== PSD95-proximal proteome of mouse hippocampal CA1 pyramidal neurons: PSD95 intrabody-TurboID versus untargeted TurboID (1 to 204 of 409) ==

TurboID is an engineered biotin ligase that tags proteins within a few nanometres of itself, so the tagged proteins can be collected on streptavidin beads and identified. Here it was fused to an intrabody, a recombinant antibody fragment that binds endogenous PSD95, the main scaffold of excitatory postsynaptic densities, and expressed in CA1 pyramidal neurons of the mouse hippocampus. An untargeted TurboID expressed in the same neurons serves as the reference for diffuse background labelling.

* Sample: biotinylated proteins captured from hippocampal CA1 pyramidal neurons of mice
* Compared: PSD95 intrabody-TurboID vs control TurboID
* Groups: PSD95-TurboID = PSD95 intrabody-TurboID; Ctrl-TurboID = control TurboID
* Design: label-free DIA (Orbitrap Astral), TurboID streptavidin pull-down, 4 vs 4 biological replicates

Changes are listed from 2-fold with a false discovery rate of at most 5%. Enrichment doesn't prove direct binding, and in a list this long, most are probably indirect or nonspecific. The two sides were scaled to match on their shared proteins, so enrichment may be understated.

Of 7348 proteins compared, 409 were enriched.

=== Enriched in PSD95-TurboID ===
Protein FAM163B (Fam163b): 34×, 4/4 agree; Proline-rich protein 7 (Prr7): 20×, 4/4 agree; Disks large homolog 4 (Dlg4): 18×, 4/4 agree; Activity-regulated cytoskeleton-associated protein (Arc): 16×, 4/4 agree; IQ motif and SEC7 domain-containing protein 2 (Iqsec2): 14×, 4/4 agree; Dual specificity protein phosphatase 10 (Dusp10): 12×, 4/4 agree; Voltage-dependent calcium channel gamma-2 subunit (Cacng2): 12×, 4/4 agree; BAR/IMD domain-containing adapter protein 2 (Baiap2): 12×, 4/4 agree; Cyclin-dependent kinase-like 5 (Cdkl5): 12×, 4/4 agree; Ankyrin repeat and sterile alpha motif domain-containing protein 1B (Anks1b): 11×, 4/4 agree.
Leucine-rich repeat-containing protein 4 (Lrrc4): 11×, 4/4 agree; Disks large-associated protein 4 (Dlgap4): 11×, 4/4 agree; Protein shisa-6 (Shisa6): 11×, 4/4 agree; Adhesion G protein-coupled receptor B2 (Adgrb2): 11×, 4/4 agree; Voltage-dependent calcium channel gamma-3 subunit (Cacng3): 11×, 4/4 agree; Protein shisa-7 (Shisa7): 10×, 4/4 agree; ATP-sensitive inward rectifier potassium channel 12 (Kcnj12): 10×, 4/4 agree; Ankyrin repeat- and BTB/POZ domain-containing protein 3 (Abtb3): 10×, 4/4 agree; Adhesion G protein-coupled receptor B1 (Adgrb1): 9.5×, 4/4 agree; Ras/Rap GTPase-activating protein SynGAP (Syngap1): 9.5×, 4/4 agree.
Receptor tyrosine-protein kinase erbB-4 (Erbb4): 9.4×, 4/4 agree; Centriolar and ciliogenesis-associated protein HYLS1 (Hyls1): 9.3×, 4/4 agree; Iqgap3: 9.3×, 4/4 agree; Protein shisa-9 (Shisa9): 9×, 4/4 agree; Glutamate receptor ionotropic, NMDA 2D (Grin2d): 9×, 4/4 agree; Neuropilin and tolloid-like protein 1 (Neto1): 8.9×, 4/4 agree; Docking protein 6 (Dok6): 8.9×, 4/4 agree; Leucine-rich repeat-containing protein 4B (Lrrc4b): 8.7×, 4/4 agree; Adhesion G protein-coupled receptor A1 (Adgra1): 8.7×, 4/4 agree; Disks large-associated protein 3 (Dlgap3): 8.5×, 4/4 agree.
Leucine-rich repeat-containing protein 4C (Lrrc4c): 8.4×, 4/4 agree; Immunoglobulin-like domain-containing receptor 2 (Ildr2): 8.4×, 4/4 agree; Glutamate receptor ionotropic, NMDA 2A (Grin2a): 8.3×, 4/4 agree; Disks large-associated protein 2 (Dlgap2): 8.3×, 4/4 agree; Inward rectifier potassium channel 2 (Kcnj2): 8.2×, 4/4 agree; Citron Rho-interacting kinase (Cit): 8.2×, 4/4 agree; Proline-, glutamic acid- and leucine-rich protein 1 (Pelp1): 8.1×, 4/4 agree; Band 4.1-like protein 4B (Epb41l4b): 8×, 4/4 agree; Storkhead-box protein 2 (Stox2): 7.9×, 4/4 agree; Inward rectifier potassium channel 4 (Kcnj4): 7.9×, 4/4 agree.
Disks large homolog 2 (Dlg2): 7.8×, 4/4 agree; Adhesion G protein-coupled receptor B3 (Adgrb3): 7.3×, 4/4 agree; Coiled-coil domain-containing protein 120 (Ccdc120): 7.1×, 4/4 agree; Dapper homolog 3 (Dact3): 7×, 4/4 agree; Glutamate receptor ionotropic, NMDA 2B (Grin2b): 6.9×, 4/4 agree; Voltage-dependent calcium channel gamma-8 subunit (Cacng8): 6.9×, 4/4 agree; Disabled homolog 2-interacting protein (Dab2ip): 6.7×, 4/4 agree; Hormonally up-regulated neu tumor-associated kinase (Hunk): 6.4×, 4/4 agree; Palmitoyltransferase ZDHHC8 (Zdhhc8): 6.4×, 4/4 agree; Neuronal tyrosine-phosphorylated phosphoinositide-3-kinase adapter 1 (Nyap1): 6.4×, 4/4 agree.
Connector enhancer of kinase suppressor of ras 2 (Cnksr2): 6.3×, 4/4 agree; Disintegrin and metalloproteinase domain-containing protein 22 (Adam22): 6.3×, 4/4 agree; Germ cell-specific gene 1-like protein (Gsg1l): 6.2×, 4/4 agree; DnaJ homolog subfamily B member 5 (Dnajb5): 6.2×, 4/4 agree; Plakophilin-2 (Pkp2): 6.2×, 4/4 agree; Actin-binding LIM protein 1 (Ablim1): 6.1×, 4/4 agree; Ankyrin repeat and SAM domain-containing protein 1A (Anks1a): 6.1×, 4/4 agree; Neuroligin-2 (Nlgn2): 6×, 4/4 agree; Major intrinsically disordered Notch2-binding receptor 1 (Minar1): 5.9×, 4/4 agree; NEDD4-binding protein 3 (N4bp3): 5.6×, 4/4 agree.
Protein phosphatase 1 regulatory inhibitor subunit 16B (Ppp1r16b): 5.6×, 4/4 agree; Protein FAM81A (Fam81a): 5.6×, 4/4 agree; Disks large homolog 3 (Dlg3): 5.6×, 4/4 agree; Ubiquitin carboxyl-terminal hydrolase 21 (Usp21): 5.5×, 4/4 agree; SLIT and NTRK-like protein 5 (Slitrk5): 5.5×, 4/4 agree; Leucine-rich repeat transmembrane neuronal protein 2 (Lrrtm2): 5.5×, 4/4 agree; Disks large-associated protein 1 (Dlgap1): 5.4×, 4/4 agree; Neuropilin and tolloid-like protein 2 (Neto2): 5.4×, 4/4 agree; Glutamate receptor 4 (Gria4): 5.4×, 4/4 agree; IQ motif and SEC7 domain-containing protein 1 (Iqsec1): 5.3×, 4/4 agree.
Voltage-dependent calcium channel gamma-7 subunit (Cacng7): 5.3×, 4/4 agree; Leucine-rich repeat transmembrane neuronal protein 4 (Lrrtm4): 5.2×, 4/4 agree; Prickle-like protein 1 (Prickle1): 5.2×, 4/4 agree; FERM and PDZ domain-containing protein 4 (Frmpd4): 5.1×, 4/4 agree; Formin-binding protein 1-like (Fnbp1l): 5×, 4/4 agree; Sentrin-specific protease 3 (Senp3): 5×, 4/4 agree; Cytohesin-2 (Cyth2): 5×, 4/4 agree; NT-3 growth factor receptor (Ntrk3): 4.9×, 4/4 agree; Protein TANC1 (Tanc1): 4.9×, 4/4 agree; Spermatogenesis-associated serine-rich protein 1 (Spats1): 4.9×, 4/4 agree.
Protein phosphatase 1 regulatory subunit 29 (Elfn2): 4.8×, 4/4 agree; Glutamate receptor ionotropic, NMDA 1 (Grin1): 4.8×, 4/4 agree; SH3 domain-containing kinase-binding protein 1 (Sh3kbp1): 4.8×, 4/4 agree; Usp31: 4.7×, 4/4 agree; SLIT and NTRK-like protein 4 (Slitrk4): 4.7×, 4/4 agree; Glutamate receptor ionotropic, kainate 2 (Grik2): 4.7×, 4/4 agree; Serine/threonine-protein kinase ULK2 (Ulk2): 4.7×, 4/4 agree; Frmpd3: 4.7×, 4/4 agree; Uncharacterized protein (B630019K06Rik): 4.6×, 4/4 agree; Protein TANC2 (Tanc2): 4.5×, 4/4 agree.
E3 ubiquitin-protein ligase pellino homolog 1 (Peli1): 4.5×, 4/4 agree; Neuroligin-1 (Nlgn1): 4.5×, 4/4 agree; Prickle-like protein 2 (Prickle2): 4.5×, 4/4 agree; Spermatogenesis-associated protein 2 (Spata2): 4.5×, 4/4 agree; Rho GTPase-activating protein 39 (Arhgap39): 4.4×, 4/4 agree; Cytoplasmic protein NCK2 (Nck2): 4.4×, 4/4 agree; Protein cereblon (Crbn): 4.3×, 4/4 agree; Probable E3 ubiquitin-protein ligase DTX3 (Dtx3): 4.3×, 4/4 agree; Glutamate receptor ionotropic, delta-2 (Grid2): 4.3×, 4/4 agree; Fibroblast growth factor receptor substrate 3 (Frs3): 4.3×, 4/4 agree.
Leucine zipper putative tumor suppressor 3 (Lzts3): 4.3×, 4/4 agree; ATP-binding cassette sub-family A member 9 (Abca9): 4.3×, 4/4 agree; Glutamate receptor 2 (Gria2): 4.2×, 4/4 agree; Plekhg1: 4.2×, 4/4 agree; SH3 and multiple ankyrin repeat domains protein 1 (Shank1): 4.2×, 4/4 agree; Testis-expressed protein 10 (Tex10): 4.2×, 4/4 agree; Sorting nexin-27 (Snx27): 4.1×, 4/4 agree; Leucine-rich repeat transmembrane neuronal protein 1 (Lrrtm1): 4.1×, 4/4 agree; Serine/threonine-protein kinase LATS2 (Lats2): 4×, 4/4 agree; Kalirin (Kalrn): 4×, 4/4 agree.
Acid-sensing ion channel 1 (Asic1): 3.9×, 4/4 agree; Interleukin-1 receptor accessory protein (Il1rap): 3.9×, 4/4 agree; Potassium voltage-gated channel subfamily A member 2 (Kcna2): 3.9×, 4/4 agree; Inactive tyrosine-protein kinase PRAG1 (Prag1): 3.9×, 4/4 agree; SH3 and multiple ankyrin repeat domains protein 3 (Shank3): 3.9×, 4/4 agree; Interleukin-1 receptor accessory protein-like 1 (Il1rapl1): 3.8×, 4/4 agree; Calcium-binding protein 7 (Cabp7): 3.8×, 4/4 agree; CUB and sushi domain-containing protein 3 (Csmd3): 3.8×, 4/4 agree; Disks large homolog 1 (Dlg1): 3.7×, 4/4 agree; Copine-8 (Cpne8): 3.7×, 4/4 agree.
Actin-binding LIM protein 3 (Ablim3): 3.7×, 4/4 agree; Glutamate receptor 1 (Gria1): 3.7×, 4/4 agree; Dual specificity tyrosine-phosphorylation-regulated kinase 2 (Dyrk2): 3.6×, 4/4 agree; Misshapen-like kinase 1 (Mink1): 3.6×, 4/4 agree; Palmitoyltransferase ZDHHC14 (Zdhhc14): 3.6×, 4/4 agree; Protein ELFN1 (Elfn1): 3.6×, 4/4 agree; Leucine-rich repeat-containing protein 7 (Lrrc7): 3.5×, 4/4 agree; General receptor for phosphoinositides 1-associated scaffold protein (Tamalin): 3.5×, 4/4 agree; Centrosomal protein of 85 kDa (Cep85): 3.5×, 4/4 agree; Leucine-rich repeat transmembrane neuronal protein 3 (Lrrtm3): 3.4×, 4/4 agree.
Glutamate receptor ionotropic, kainate 5 (Grik5): 3.4×, 4/4 agree; Potassium voltage-gated channel subfamily A member 1 (Kcna1): 3.4×, 4/4 agree; E3 ubiquitin-protein ligase SH3RF1 (Sh3rf1): 3.4×, 4/4 agree; Serine/threonine-protein kinase ICK (Cilk1): 3.3×, 4/4 agree; Tubby-related protein 4 (Tulp4): 3.3×, 4/4 agree; E3 ubiquitin-protein ligase TRIM9 (Trim9): 3.3×, 4/4 agree; Cysteine protease ATG4D (Atg4d): 3.3×, 4/4 agree; Netrin receptor UNC5A (Unc5a): 3.3×, 4/4 agree; Diacylglycerol kinase iota (Dgki): 3.3×, 4/4 agree; Major facilitator superfamily domain-containing protein 3 (Mfsd3): 3.2×, 4/4 agree.
Traf2 and NCK-interacting protein kinase (Tnik): 3.2×, 4/4 agree; Dedicator of cytokinesis protein 4 (Dock4): 3.2×, 4/4 agree; U7 snRNA-associated Sm-like protein LSm11 (Lsm11): 3.2×, 4/4 agree; E3 ubiquitin-protein ligase SH3RF3 (Sh3rf3): 3.2×, 4/4 agree; Rasal2: 3.1×, 4/4 agree; Phospholipid phosphatase-related protein type 4 (Plppr4): 3.1×, 4/4 agree; Vexin (Vxn): 3.1×, 4/4 agree; Gamma-aminobutyric acid receptor subunit alpha-1 (Gabra1): 3.1×, 4/4 agree; Gamma-aminobutyric acid receptor subunit alpha-3 (Gabra3): 3.1×, 4/4 agree; Tetraspanin-4 (Tspan4): 3.1×, 4/4 agree.
Ras-like protein family member 11B (Rasl11b): 3×, 4/4 agree; SLIT and NTRK-like protein 2 (Slitrk2): 3×, 4/4 agree; Immunoglobulin superfamily member 11 (Igsf11): 3×, 4/4 agree; Carboxy-terminal domain RNA polymerase II polypeptide A small phosphatase 2 (Ctdsp2): 3×, 4/4 agree; Coiled-coil and C2 domain-containing protein 1A (Cc2d1a): 3×, 4/4 agree; Casein kinase I isoform epsilon (Csnk1e): 3×, 4/4 agree; Gamma-aminobutyric acid receptor subunit alpha-5 (Gabra5): 3×, 4/4 agree; Rho GTPase-activating protein 33 (Arhgap33): 2.9×, 4/4 agree; Cytoplasmic polyadenylation element-binding protein 1 (Cpeb1): 2.9×, 4/4 agree; Protein jagunal homolog 1 (Jagn1): 2.9×, 4/4 agree.
Trimeric intracellular cation channel type B (Tmem38b): 2.9×, 4/4 agree; Signal-induced proliferation-associated 1-like protein 3 (Sipa1l3): 2.9×, 4/4 agree; NADH dehydrogenase [ubiquinone] 1 alpha subcomplex subunit 3 (Ndufa3): 2.9×, 4/4 agree; E3 ubiquitin-protein ligase NEDD4-like (Nedd4l): 2.9×, 4/4 agree; Solute carrier family 35 member F3 (Slc35f3): 2.8×, 4/4 agree; Inactive tyrosine-protein kinase transmembrane receptor ROR1 (Ror1): 2.8×, 4/4 agree; Docking protein 4 (Dok4): 2.8×, 4/4 agree; Mitogen-activated protein kinase kinase kinase kinase 3 (Map4k3): 2.8×, 4/4 agree; Carboxyl-terminal PDZ ligand of neuronal nitric oxide synthase protein (Nos1ap): 2.8×, 4/4 agree; Synaptojanin-2 (Synj2): 2.8×, 4/4 agree.
Glutamate receptor 3 (Gria3): 2.8×, 4/4 agree; Dedicator of cytokinesis protein 3 (Dock3): 2.8×, 4/4 agree; SHC-transforming protein 2 (Shc2): 2.8×, 4/4 agree.

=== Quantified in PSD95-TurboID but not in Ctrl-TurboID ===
Voltage-gated potassium channel subunit beta-3 (Kcnab3): 4/4 replicates; Vang-like protein 2 (Vangl2): 4/4 replicates; Protein naked cuticle homolog 2 (Nkd2): 4/4 replicates; Naa12: 4/4 replicates; Pleckstrin homology domain-containing family M member 3 (Plekhm3): 4/4 replicates; Alpha-1B adrenergic receptor (Adra1b): 4/4 replicates; Glutamate receptor ionotropic, kainate 4 (Grik4): 4/4 replicates; Alpha-2C adrenergic receptor (Adra2c): 4/4 replicates; Protein TALPID3 (Talpid3): 4/4 replicates; Dapper homolog 2 (Dact2): 4/4 replicates; Leucine zipper putative tumor suppressor 2 (Lzts2): 4/4 replicates; Pcdhb13: 4/4 replicates; Pdzrn4: 4/4 replicates; M-phase phosphoprotein 9 (Mphosph9): 4/4 replicates; X-linked interleukin-1 receptor accessory protein-like 2 (Il1rapl2): 4/4 replicates; Mitochondrial 2-oxodicarboxylate carrier (Slc25a21): 4/4 replicates.
Docking protein 1 (Dok1): 4/4 replicates; Dual specificity protein phosphatase 14 (Dusp14): 4/4 replicates; Beta-1-syntrophin (Sntb1): 4/4 replicates; Golgi apparatus membrane protein TVP23 homolog B (Tvp23b): 4/4 replicates; Transmembrane protein 164 (Tmem164): 4/4 replicates; Ras association domain-containing protein 8 (Rassf8): 4/4 replicates; Partitioning defective 3 homolog B (Pard3b): 4/4 replicates; Transmembrane protein 176B (Tmem176b): 4/4 replicates; Adhesion G protein-coupled receptor A3 (Adgra3): 4/4 replicates; Serine/threonine-protein kinase DCLK3 (Dclk3): 4/4 replicates; Pcdhb17: 4/4 replicates; Pleckstrin homology domain-containing family H member 2 (Plekhh2): 4/4 replicates; Transmembrane protein 120B (Tmem120b): 4/4 replicates; Protein Largen (Prr16): 4/4 replicates; Neurotensin receptor type 1 (Ntsr1): 4/4 replicates.

Alongside PSD95 (Dlg4) itself, many of the most enriched proteins are familiar parts of the excitatory postsynaptic density: AMPA receptor auxiliary subunits (Cacng2, Cacng3, Shisa6, Shisa7, Shisa9), scaffolds and signalling proteins (Dlgap4, Syngap1, Iqsec2, Baiap2, Anks1b), and synaptic adhesion receptors (Lrrc4, Lrrc4b, Adgrb1, Adgrb2). Enrichment reflects nearness to PSD95 relative to diffusely distributed TurboID, not how abundant a protein is in the neuron.